Title: Mus musculus AU018091 – Expressed sequence AU018091

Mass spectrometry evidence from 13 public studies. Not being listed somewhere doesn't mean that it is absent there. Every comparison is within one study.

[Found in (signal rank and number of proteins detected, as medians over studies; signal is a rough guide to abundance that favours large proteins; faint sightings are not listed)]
- CGR8 cells — rank 650 of 6000 (1 study)
- gastruloids — rank 2100 of 5000 (1 study)
- pluripotent stem cells — rank 2700 of 7000 (1 study)
- morula — rank 2200 of 3300 (1 study)
- embryonic stem cells — rank 2800 of 5000 (9 studies, middle half 2700 to 3000)

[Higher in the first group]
- 24 h of epiblast-like cell induction vs untreated — mouse embryonic stem cells (E14TG2a) differentiated towards epiblast-like cells — 1.9× (n=4)
- 2iL to serum/LIF for 1 day vs 2iL — mouse E14Tg2a embryonic stem cells — 1.9× (n=3)
- epiblast-like cells (48 h differentiation) vs naive embryonic stem cells, both wild type — epiblast-like cells differentiated for 48 h from mouse J1 embryonic stem cells vs naive mouse J1 embryonic stem cells cultured in 2i/LIF — 2.7× (n=3)

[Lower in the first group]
- 48 h vs 0 h — mouse embryonic stem cell-derived gastruloids — 2× (n=3)
- 72 h vs 0 h — mouse embryonic stem cell-derived gastruloids — 6.1× (n=3)
- 96 h vs 0 h — mouse embryonic stem cell-derived gastruloids — quantified only in 0 h (n=3)
- 120 h vs 0 h — mouse embryonic stem cell-derived gastruloids — quantified only in 0 h (n=3)